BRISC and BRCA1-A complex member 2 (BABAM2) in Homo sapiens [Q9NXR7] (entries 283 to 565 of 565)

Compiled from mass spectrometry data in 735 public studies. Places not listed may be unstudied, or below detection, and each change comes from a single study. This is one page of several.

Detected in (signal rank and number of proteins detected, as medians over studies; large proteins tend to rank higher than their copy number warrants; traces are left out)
  WaGa cells (Homo sapiens with Merkel cell polyomavirus)	no. 2500 of 4200 (1 study)
  iPSC-derived neural cells	no. 3500 of 8300 (1 study)
  left ventricle	no. 2800 of 5000 (5 studies, 2600 to 3500)
  VCaP cells	no. 3100 of 6300 (2 studies, 2900 to 3300)
  stem cell-derived cardiomyocyte aggregates	no. 2500 of 4000 (1 study)
  keratinocytes	no. 2500 of 4000 (3 studies, 1900 to 2700)
  A549-ACE2 cells (Homo sapiens with Severe acute respiratory syndrome-related coronavirus)	no. 2700 of 4800 (1 study)
  U1 cells (Homo sapiens with Human immunodeficiency virus 1)	no. 3100 of 6400 (1 study)
  MM6 cells	no. 3000 of 5900 (1 study)
  brain microvascular endothelial cells	no. 2800 of 5100 (4 studies, 2400 to 3200)
  PLB-985 cells	no. 3000 of 5900 (1 study)
  HaCaT cells (Homo sapiens with Human alphaherpesvirus 1)	no. 3000 of 5800 (1 study)
  H9 embryonic stem cells	no. 2700 of 4600 (1 study)
  RS4;11 cells	no. 3000 of 5800 (1 study)
  Panc-1 cells	no. 3200 of 6600 (5 studies, 1800 to 4200)
  SK-N-BE(2) cells (Homo sapiens with Human alphaherpesvirus 3)	no. 3000 of 5600 (1 study)
  bone marrow mesenchymal stem cells	no. 2900 of 5500 (2 studies, 1100 to 4800)
  bone marrow mesenchymal progenitor cells	no. 2300 of 3500 (1 study)
  NB1 cells	no. 3600 of 8300 (2 studies, 3000 to 4200)
  A549 cells (Homo sapiens with Influenza B virus)	no. 2900 of 5300 (1 study)
  TT cells	no. 3600 of 8100 (1 study)
  RPE1 cells	no. 2800 of 5100 (2 studies, 2800 to 2900)
  jejunal enterocytes	no. 3100 of 6200 (1 study)
  iPSC-derived retinal pigment epithelium	no. 3500 of 7600 (1 study)
  kidney tubular epithelial cells	no. 3800 of 9200 (1 study)
  OVCAR-3 cells	no. 3700 of 8700 (2 studies, 3000 to 4500)
  JHOC-5 cells	no. 3300 of 6900 (2 studies, 2200 to 4400)
  macrophages	no. 2500 of 3900 (1 study)
  NCI-H1650 cells	no. 2300 of 3300 (1 study)
  lung	no. 3500 of 7300 (4 studies, 3000 to 3700)
  Flp-In T-REx 293 cells	no. 3700 of 8300 (1 study)
  skin	no. 3000 of 5300 (2 studies, 2400 to 3500)
  tumor pericytes	no. 3000 of 5600 (1 study)
  EOL-1 cells	no. 3100 of 5900 (1 study)
  SET-2 cells	no. 3100 of 5900 (1 study)
  HPAC cells	no. 3200 of 6100 (1 study)
  colon cancer cells	no. 3200 of 6100 (1 study)
  double-positive cells	no. 3100 of 5800 (1 study)
  SNU-C5 cells (Homo sapiens with Escherichia coli)	no. 3900 of 9100 (1 study)
  colon	no. 3100 of 5600 (2 studies, 2800 to 3300)
  RKO cells	no. 3500 of 7100 (4 studies, 2500 to 4000)
  RPMI-8226 cells	no. 3200 of 6200 (2 studies, 2900 to 3600)
  pancreatic tumor	no. 3700 of 8200 (2 studies, 3100 to 4300)
  neurons	no. 3100 of 5800 (1 study)
  SNU-C5 cells	no. 3600 of 8000 (1 study)
  melanoma	no. 3500 of 7400 (2 studies, 2400 to 4600)
  cardiac fibroblasts	no. 2600 of 3900 (1 study)
  kidney organoids	no. 2500 of 3800 (2 studies, 2400 to 2700)
  H1299 cells	no. 3600 of 7500 (2 studies, 3300 to 3800)
  hepatic stellate cells	no. 3300 of 6400 (1 study)
  DLD-1 cells	no. 3300 of 6600 (5 studies, 1600 to 4400)
  cerebral cortex	no. 3100 of 5600 (3 studies, 2600 to 3500)
  SW1463 cells	no. 3800 of 8600 (1 study)
  OCI-AML5 cells	no. 3200 of 5900 (1 study)
  intestinal epithelial cell monolayers	no. 3000 of 5500 (1 study)
  colon mucosa	no. 2700 of 4200 (1 study)
  MDA-MB-468 cells	no. 3900 of 8800 (2 studies, 3700 to 4000)
  fibroblasts	no. 3200 of 6000 (4 studies, 2600 to 4700)
  K562 cells	no. 3300 of 6200 (19 studies, middle half 2700 to 3500)
  Caco-2 cells (Homo sapiens with Severe acute respiratory syndrome coronavirus 2)	no. 3600 of 7400 (1 study)
  acute myeloid leukemia cells	no. 2700 of 4300 (1 study)
  neural stem cells	no. 3800 of 8400 (2 studies, 2800 to 4800)
  organotypic epidermis	no. 3400 of 6700 (1 study)
  OECM-1 cells	no. 3400 of 6700 (1 study)
  Calu-3 cells (Homo sapiens with Severe acute respiratory syndrome coronavirus 2)	no. 3600 of 7400 (4 studies, 2500 to 4700)
  coronary artery smooth muscle cells	no. 2700 of 4000 (1 study)
  HFFF-TERT fibroblasts	no. 3500 of 6900 (2 studies, 3200 to 3700)
  HFF-1 cells	no. 3100 of 5400 (3 studies, 2600 to 3100)
  dermal microvascular endothelial cells	no. 3400 of 6700 (2 studies, 3300 to 3500)
  Huh7 cells	no. 3600 of 7500 (8 studies, middle half 2900 to 4500)
  AGS cells	no. 3000 of 5300 (3 studies, 2700 to 3400)
  skin fibroblasts	no. 3600 of 7300 (2 studies, 2300 to 4900)
  foreskin fibroblasts	no. 3000 of 5100 (2 studies, 2000 to 4000)
  MDA-MB-231 cells	no. 3400 of 6400 (15 studies, middle half 2700 to 4100)
  HCT116 cells	no. 3500 of 7000 (14 studies, middle half 3000 to 4000)
  kidney tubules	no. 3000 of 5000 (1 study)
  LNCaP cells	no. 3400 of 6300 (5 studies, 1400 to 3900)
  embryoid bodies	no. 3600 of 7200 (1 study)
  liver	no. 3100 of 5500 (6 studies, 2700 to 3700)
  NT2-D1 cells	no. 2900 of 4800 (1 study)
  NB4 cells	no. 3000 of 4900 (2 studies, 2200 to 3700)
  enteroids	no. 3400 of 6300 (1 study)
  interventricular septum	no. 3100 of 5400 (1 study)
  LGG275 astrocytoma cells	no. 3100 of 5300 (1 study)
  KYSE-270 cells	no. 3900 of 8300 (1 study)
  OVCAR-8 cells	no. 3400 of 6300 (2 studies, 2900 to 3900)
  TEX cells	no. 3500 of 6800 (1 study)
  cardiac organoids	no. 3000 of 5000 (2 studies, 2300 to 3700)
  HEL92.1.7 cells	no. 3300 of 5800 (1 study)
  GAMG cells	no. 3600 of 7000 (2 studies, 3200 to 3900)
  MUTZ-3 cells	no. 2800 of 4200 (1 study)
  HFFF-TERT fibroblasts (Homo sapiens with Vaccinia virus)	no. 3600 of 6900 (2 studies, 3300 to 3800)
  transplanted colon organoids	no. 3500 of 6700 (1 study)
  ARPE-19 cells	no. 3500 of 6600 (2 studies, 3100 to 3900)
  KG-1 cells	no. 3300 of 6000 (1 study)
  SD-1 cells	no. 3300 of 5700 (1 study)
  mesangial cells	no. 3600 of 6800 (1 study)
  Calu-3 cells	no. 3700 of 7400 (2 studies, 3700 to 3800)
  A549 cells (Homo sapiens with Influenza A virus)	no. 3700 of 7300 (2 studies, 3000 to 4400)
  adrenal gland	no. 3600 of 6900 (2 studies, 3300 to 4000)
  iPSC-derived neuronal cells	no. 3800 of 7600 (1 study)
  iPSC-derived astrocytes	no. 3600 of 6900 (3 studies, 850 to 4000)
  colon organoids	no. 3800 of 7500 (1 study)
  OV81.2 cells	no. 3700 of 7200 (1 study)
  MCF10A cells	no. 3700 of 7300 (4 studies, 3000 to 4500)
  liver metastasis	no. 3700 of 7000 (1 study)
  T47D cells	no. 3400 of 5900 (3 studies, 1500 to 3900)
  THP-1 macrophages (Homo sapiens with Vaccinia virus)	no. 3700 of 7200 (1 study)
  breast tumor	no. 3100 of 4900 (3 studies, 2600 to 4200)
  HepAD38 cells	no. 2900 of 4400 (1 study)
  HT-29 cells	no. 4000 of 8300 (4 studies, 3100 to 5000)
  kidney tubulointerstitium	no. 3600 of 6800 (1 study)
  bronchoalveolar lavage fluid	no. 3000 of 4600 (1 study)
  MOLT-4 cells	no. 3100 of 5000 (1 study)
  pancreatic duct-like organoids	no. 2900 of 4200 (1 study)
  A549 cells (Homo sapiens with Simian adenovirus Y25 with Severe acute respiratory syndrome coronavirus 2)	no. 3600 of 6400 (1 study)
  substantia nigra	no. 3200 of 5000 (2 studies, 2800 to 3500)
  NCI-H1568 cells	no. 3800 of 7200 (1 study)
  BT40 cells	no. 3000 of 4600 (1 study)
  hippocampus	no. 3100 of 4700 (2 studies, 2400 to 3700)
  2-cell embryo	no. 3500 of 6100 (1 study)
  primary hepatocytes	no. 3300 of 5400 (2 studies)
  22Rv1 cells	no. 3200 of 5100 (6 studies, 2000 to 4300)
  KBM-7 cells	no. 3900 of 7500 (1 study)
  H4 cells	no. 3200 of 5100 (1 study)
  AC16 cells	no. 3600 of 6500 (2 studies, 3300 to 4000)
  prefrontal cortex	no. 4200 of 8500 (1 study)
  HK-2 cells (Homo sapiens with Severe acute respiratory syndrome coronavirus 2)	no. 3000 of 4300 (1 study)
  iPSC-derived myoblasts	no. 3400 of 5700 (1 study)
  OCI-AML2 cells	no. 3500 of 6100 (1 study)
  A549-hACE2 cells (Homo sapiens with Severe acute respiratory syndrome coronavirus 2)	no. 3700 of 6700 (1 study)
  HFFF2 cells (Homo sapiens with Human betaherpesvirus 5)	no. 3800 of 6800 (1 study)
  CaOV3 cells	no. 3200 of 5000 (1 study)
  KG-1a cells	no. 3500 of 6000 (1 study)
  pluripotent stem cells	no. 3400 of 5600 (1 study)
  pancreas	no. 3600 of 6300 (2 studies, 3000 to 4300)
  UM-UC-3 cells	no. 3300 of 5200 (1 study)
  A549-hACE2 cells	no. 3800 of 6700 (1 study)
  luminal progenitor cells	no. 3500 of 5800 (1 study)
  PEO1 cells	no. 3700 of 6300 (1 study)
  entorhinal cortex	no. 3200 of 4800 (1 study)
  high-grade glioma	no. 3200 of 4600 (1 study)
  NALM-6 cells	no. 4300 of 8100 (1 study)
  HFF-1 cells (Homo sapiens with Human betaherpesvirus 5)	no. 3400 of 5100 (1 study)
  A673 cells	no. 3800 of 6300 (1 study)
  COR-L24 cells	no. 4400 of 8500 (1 study)
  choroid plexus organoids	no. 3800 of 6300 (1 study)
  right atrium	no. 3400 of 5200 (2 studies, 3200 to 3700)
  BT-549 cells	no. 4100 of 7200 (2 studies, 3800 to 4400)
  perirhinal cortex	no. 3400 of 4900 (1 study)
  left atrium	no. 3500 of 5300 (1 study)
  cortical organoids	no. 3600 of 5500 (2 studies, 3300 to 3800)
  DKFZ-BT66 cells	no. 3600 of 5700 (1 study)
  HFFF-TERT fibroblasts (Homo sapiens with Human betaherpesvirus 5)	no. 4000 of 7000 (2 studies)
  bronchial epithelial cells (Homo sapiens with Severe acute respiratory syndrome-related coronavirus)	no. 3600 of 5400 (1 study)
  ovarian clear cell carcinoma cells	no. 3800 of 6100 (1 study)
  cancer cell lines	no. 4100 of 6900 (2 studies, 3000 to 5100)
  germinal vesicle oocytes	no. 3800 of 6000 (1 study)
  cultured cancer cells	no. 4400 of 8300 (1 study)
  aortic smooth muscle cells	no. 3500 of 5300 (1 study)
  GSC456 glioblastoma stem cells	no. 4100 of 7000 (1 study)
  MRC-5 cells	no. 3800 of 5900 (1 study)
  low-grade serous ovarian carcinoma cell lines	no. 3600 of 5500 (1 study)
  WM239A cells	no. 4200 of 7200 (1 study)
  giant cell tumor of bone cells	no. 4100 of 7000 (1 study)
  Ewing sarcoma cells	no. 4200 of 7300 (1 study)
  SU.86.86 cells	no. 4400 of 7900 (1 study)
  pleura	no. 3700 of 5500 (1 study)
  differentiated neural progenitor cells	no. 3800 of 5900 (1 study)
  fibroblasts (Homo sapiens with human cytomegalovirus)	no. 4000 of 6600 (1 study)
  CA1 region of hippocampus	no. 3600 of 5300 (1 study)
  gastric cancer cell lines	no. 4300 of 7500 (1 study)
  HCCLM3 cells	no. 3800 of 5800 (1 study)
  bronchial epithelial cells (Homo sapiens with Severe acute respiratory syndrome coronavirus 2)	no. 3700 of 5400 (1 study)
  bronchial epithelial cells	no. 3700 of 5500 (1 study)
  colon goblet cells	no. 4100 of 6800 (1 study)
  MRC-5 cells (Homo sapiens with Simian adenovirus Y25 with Severe acute respiratory syndrome coronavirus 2)	no. 3900 of 5900 (1 study)
  esophagus	no. 3900 of 6000 (1 study)
  MEL202 R625G-DEG cells	no. 4500 of 7900 (1 study)
  SEM cells	no. 4600 of 8100 (1 study)
  midbrain organoids	no. 4100 of 6300 (1 study)
  T-ALL cells	no. 4400 of 7500 (1 study)
  retinal pigment epithelium	no. 4300 of 7100 (1 study)
  colorectal adenoma	no. 4100 of 6300 (2 studies, 3300 to 4800)
  MAST109 cells	no. 4900 of 8700 (1 study)
  induced hepatocytes	no. 4000 of 5900 (1 study)
  blastocyst	no. 4000 of 5800 (1 study)
  LNCaP AI cells	no. 4300 of 6700 (1 study)
  synovial membrane	no. 4400 of 7000 (1 study)
  GP2d cells	no. 4200 of 6200 (1 study)
  UT-7 cells	no. 4100 of 5900 (1 study)
  MD55A3 cells	no. 4700 of 7700 (1 study)
  lung tumor	no. 4400 of 6800 (2 studies, 4100 to 4700)
  osteoblasts	no. 4600 of 7100 (1 study)
  osteosarcoma cells	no. 4600 of 7100 (1 study)
  MCF7 and T47D cells	no. 4700 of 7400 (1 study)
  kidney cortex	no. 4300 of 6200 (1 study)
  EBC-1 cells	no. 4600 of 7100 (1 study)
  SW1990 cells	no. 4600 of 7000 (1 study)
  KCNR cells	no. 5200 of 8700 (1 study)
  LM2 cells	no. 4900 of 7400 (1 study)
  valve interstitial cells	no. 5100 of 7600 (1 study)
  Mast97 cells	no. 5800 of 8700 (1 study)

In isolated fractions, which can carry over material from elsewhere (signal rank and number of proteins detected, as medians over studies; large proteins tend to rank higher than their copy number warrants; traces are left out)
  LNCaP cells, extracellular vesicles	no. 1000 of 3800 (1 study)
  naive pluripotent stem cells, chromatin	no. 1300 of 5600 (1 study)
  fibroblasts, cytosol	no. 1700 of 6100 (1 study)
  fibroblasts, cytosol (Homo sapiens with Murine respirovirus)	no. 1700 of 5900 (1 study)

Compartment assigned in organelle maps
  cytosol	U2OS cells

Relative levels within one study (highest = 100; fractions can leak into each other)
  Kupffer cells 100, liver sinusoidal endothelial cells 46, hepatic stellate cells 37, hepatocytes 13
  MV4-11 cells 100, MM1 cells 96, SIG-M5 cells 94, MOLM-13 cells 91, down to UT-7 cells 29
  A375 cells 100, G-361 cells 68, SH-4 cells 62, SK-MEL-1 cells 61, down to SK-MEL-3 cells 41
  SNU-387 cells 100, HuH-6 cells 90, SNU-182 cells 89, PLC/PRF/5 cells 82, down to Hep3B cells 46
  NCI-H2030 cells 100, SK-MEL-2 cells 82, MCF7 cells 63, K562 cells 57, down to Jurkat cells 34
  AsPC-1 cells 100, MIA PaCa-2 cells 96, HPAC cells 65, PANC-1 cells 30, down to SW1990 cells 25
  SNU-387 cells 100, Huh-6 cells 90, SNU-182 cells 88, PLC/PRF/5 cells 82, down to Hep3B cells 46
  OVSAHO cells 100, SK-OV-3 cells 81, IGROV1 cells 81, A2780 cells 77, down to CaOV3 cells 39

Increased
  doxycycline-induced EWSR1-FLI1 knockdown vs untreated — human A673 Ewing sarcoma cells with doxycycline-inducible EWSR1-FLI1 shRNA — 1.7× (n=3)
  cortical organoids (IDMA medium) vs undifferentiated iPSCs — 10-week cortical organoids differentiated from human induced pluripotent stem cells vs human induced pluripotent stem cells (UCLiOO017-A-1 line) — 3× (n=3)
  auranofin vs untreated control — human HCT116 colorectal carcinoma cells — 2.3× (n=3)
  sodium butyrate (0.5 mM, 5 days) vs undifferentiated — human HL-60 clone 15 cells — 1.6× (n=4)
  sodium butyrate plus IL-5 (5 days) vs undifferentiated — human HL-60 clone 15 cells — 1.5× (n=4)
  day 4 vs day 0 of neuronal differentiation — H9 human embryonic stem cells differentiating into induced neurons by NGN2 induction — 1.3× (n=2)
  day 8 vs day 0 of neuronal differentiation — H9 human embryonic stem cells differentiating into induced neurons by NGN2 induction — 1.3× (n=2)
  day 7 of neuronal induction vs undifferentiated iPSCs — human iPSC-derived cells carrying doxycycline-inducible NGN2, cultured feeder-free — 1.6× (n=3)
  day 14 of neuronal induction vs undifferentiated iPSCs — human iPSC-derived cells carrying doxycycline-inducible NGN2, cultured feeder-free — 1.8× (n=3)
  100 nM crenolanib vs DMSO control — extracellular vesicles secreted by human MOLM-14 acute myeloid leukemia cells — 1.4× (n=3)
  10 nM crenolanib plus 50 nM HPI-1 vs DMSO control — extracellular vesicles secreted by human MOLM-14 acute myeloid leukemia cells — 1.4× (n=3)
  day 3 vs day 0 of neuronal induction, 2D culture — human ReNcell neural stem cells differentiated into neurons — 1.4× (n=2)
  day 8 vs day 0 of neuronal induction, 2D culture — human ReNcell neural stem cells differentiated into neurons — 1.4× (n=2)

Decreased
  PRDX6 knockdown vs control siRNA — human A549 lung carcinoma cells — 2.1× (n=3)
  EBV infection (2 days) vs uninfected — primary B cells isolated from human peripheral blood and cultured — 1.3× (n=3)
  EBV infection (4 days) vs uninfected — primary B cells isolated from human peripheral blood and cultured — 1.4× (n=3)
  EBV infection (7 days) vs uninfected — primary B cells isolated from human peripheral blood and cultured — 1.4× (n=3)
  EBV infection (14 days) vs uninfected — primary B cells isolated from human peripheral blood and cultured — 1.4× (n=3)
  EBV infection (28 days) vs uninfected — primary B cells isolated from human peripheral blood and cultured — 1.5× (n=3)
  STM METTL3 inhibitor vs DMSO — cultured human cells — 1.4× (n=4)
  HCMV infection (72 h) vs mock, in wild-type cells — human HFF-1 foreskin fibroblasts — 1.7× (n=4)
  day 7 of differentiation vs day 0 iPSCs — human Ff-I01 iPSCs differentiated into hepatocyte-like cells in 2D culture — 1.4× (n=3)
  day 9 of differentiation vs day 0 iPSCs — human Ff-I01 iPSCs differentiated into hepatocyte-like cells in 2D culture — 1.4× (n=3)
  day 11 of differentiation vs day 0 iPSCs — human Ff-I01 iPSCs differentiated into hepatocyte-like cells in 2D culture — 1.7× (n=3)
  day 13 of differentiation vs day 0 iPSCs — human Ff-I01 iPSCs differentiated into hepatocyte-like cells in 2D culture — 1.8× (n=3); this study has 2 more such comparisons
  cisplatin-resistant vs cisplatin-sensitive — human MDA-MB-231 triple-negative breast cancer cells — 1.5× (n=3)
  MDA-MB-231 triple-negative breast cancer cells vs non-tumorigenic MCF-10A cells — human MDA-MB-231 breast cancer cells vs human MCF-10A breast epithelial cells — 1.9× (n=9)
  500 nM brequinar (7 days) vs DMSO — human PaTu-8902 pancreatic cancer cells — 2.1× (n=3)
  5 uM brequinar (7 days) vs DMSO — human PaTu-8902 pancreatic cancer cells — 1.8× (n=3)
  differentiated vs undifferentiated, wild type — human SH-SY5Y neuroblastoma cells — 1.6× (n=3)
  retinoic acid in 3% FBS for 6 days vs undifferentiated — human SH-SY5Y neuroblastoma cells — 1.6× (n=3)
  500 nM decitabine vs untreated — human SKOV3-IP1 ovarian cancer cells — 1.9× (n=3)
  MZ1-resistant vs parental — human SUM159 breast cancer cells — 7× (n=4)
  reconditioning with whole blood vs decellularized — tissue-engineered human veins — 1.6× (n=15)

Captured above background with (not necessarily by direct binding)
  TurboID-KCNK3 pull-down vs YFP or empty-vector control — streptavidin pull-downs of biotinylated proteins from human cells expressing TurboID constructs — quantified only in TurboID-KCNK3 (n=4)
  N-terminally tagged ATG13 proximity labeling vs HA-miniTURBO-GFP — miniTURBO proximity-labeling pull-downs from human cells stably expressing HA-miniTURBO constructs — 2.9× (n=3)
  RAF1-TurboID vs GFP-TurboID, both in full medium — streptavidin pull-downs of biotinylated proteins from human cells with doxycycline-inducible TurboID fusions — 2× (n=3)
  RAF1 catalytic domain-TurboID vs GFP-TurboID, both in full medium — streptavidin pull-downs of biotinylated proteins from human cells with doxycycline-inducible TurboID fusions — 2.5× (n=3)
  RAF1 catalytic domain-TurboID vs GFP-TurboID, both serum starved for 20 h — streptavidin pull-downs of biotinylated proteins from human cells with doxycycline-inducible TurboID fusions — 2× (n=3)
  RAF1 catalytic domain-TurboID vs GFP-TurboID, both amino acid starved for 30 min — streptavidin pull-downs of biotinylated proteins from human cells with doxycycline-inducible TurboID fusions — 3× (n=3)
  biotin labeling vs no biotin, both after bafilomycin A1 pretreatment — streptavidin pull-downs from human cells expressing miniTurbo-OPTN-GFP — 13× (n=4)
  miniTurbo-NEDD4-1 proximity labeling vs miniTurbo alone — streptavidin pull-downs of biotinylated proteins from human T-REx Flp-In HEK293 cells expressing Flag-miniTurbo — 3.1× (n=2)
  ubiquitin bait vs empty beads — affinity enrichments from human HEK293 cell extracts — 38× (n=3)
  pS65-ubiquitin bait vs empty beads — affinity enrichments from human HEK293 cell extracts — 18× (n=3)
  non-hydrolyzable pS65-ubiquitin bait vs empty beads — affinity enrichments from human HEK293 cell extracts — 17× (n=3)
  wild-type TTP-APEX2 pull-down vs GFP-APEX2 pull-down — streptavidin pull-downs of APEX2-labelled proteins from human HEK293 cells expressing APEX2-fused constructs — 2× (n=3)
  EGFP-MAST1 truncation mast27 pull-down vs EGFP alone — GFP-Trap pull-downs from human HEK293 cells overexpressing EGFP-tagged constructs — quantified only in MAST1 trunc 27 (n=3)
  HA-miniTurboID-DPP9 pull-down vs DPP9 knockout cells without bait — streptavidin pull-downs of biotinylated proteins from human HEK293 DPP9 knockout Flp-In T-REx cells — quantified only in mTB-DPP9 bait (n=3)
  HA-miniTurboID-DPP9 S730A pull-down vs cells without bait, both with thapsigargin — streptavidin pull-downs of biotinylated proteins from human HEK293 DPP9 knockout Flp-In T-REx cells — 31× (n=2)
  TurboID-RNF10 (24 h) pull-down vs TurboID-eGFP (6 h induction) pull-down — streptavidin pull-downs of biotinylated proteins from human HEK293 Flp-In cells expressing TurboID-RNF10 vs streptavidin pull-downs of biotinylated proteins from human HEK293 Flp-In cells expressing TurboID-eGFP — 2.2× (n=3)
  FLAG-GABARAPL1 pull-down vs control — anti-FLAG pull-downs from human HEK293T cells — quantified only in GABARAPL1 WT (n=2)
  ubiquitin pull-down vs empty beads — Strep-Tactin pull-downs from human HEK293T cell lysate — 130× (n=3)
  Strep-tagged ubiquitin pull-down vs empty beads — Strep-Tactin pull-downs from human HEK293T whole cell extract — 17× (n=3)
  wild-type ZFP36L1-APEX2 pull-down vs GFP-APEX2 control — streptavidin pull-downs of APEX2-labelled proteins from human HEK293T cells expressing APEX2 fusion constructs — 2.4× (n=3)
  TYK2-TurboID vs TurboID-GFP-NES, no IFN-α2 — streptavidin pull-downs of biotinylated proteins from human MRC-5/hTERT lung fibroblasts expressing TurboID fusions — 2.1× (n=3)
  BRCA1 lacking exon 11 pull-down vs empty vector pull-down — anti-TY-1 pull-downs from human RPE1 hTERT TP53-/- BRCA1-/- cells with dox-inducible BRCA1 constructs — quantified only in BRCA1 delta11 (n=3)
  endogenous BRCA1-TY-1 pull-down vs untagged cells, both not irradiated — anti-TY-1 pull-downs from human RPE1 hTERT TP53-/- cells, untagged or with endogenous BRCA1-TY-1 — quantified only in BRCA1-TY no IR (n=3)
  ubiquitin bait vs empty beads — affinity enrichments from human SH-SY5Y cell extracts — quantified only in Ub (n=3)
  MX2-TurboID fusion vs TurboID released from MX2 (T2A control), both infected with HSV-1 — streptavidin pull-downs of biotinylated proteins from human U87-MG cells expressing doxycycline-induced MX2 constructs with TurboID — quantified only in MX2 HSV-1 (n=4)

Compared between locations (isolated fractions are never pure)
  membrane/organelle fraction vs cytosol, resting cells — Homo sapiens CD4+ T cells — 2.1× lower (n=3)
  isolated cerebral vessels vs bulk cortical tissue — cortical brain tissue of healthy adult humans — 2.4× lower (n=4)
  supermeres vs extracellular vesicle pellet, 2D culture — conditioned medium of human DiFi colorectal cancer cells — 7.5× lower (n=3)
  foreskin fibroblasts vs H9 embryonic stem cells — Homo sapiens — 1.4× higher (n=3)
  hepatic stellate cells vs hepatocytes — Homo sapiens — 2.9× higher (n=3)
  hiPS cells vs HEK293 cells, both carrying inducible KRAB-dCas9 — Homo sapiens — 2.5× lower (n=3)
  KURAMOCHI vs CAOV3 cells — Homo sapiens — 1.7× higher (n=6)
  liver sinusoidal endothelial cells vs hepatocytes — Homo sapiens — 3.5× higher (n=3)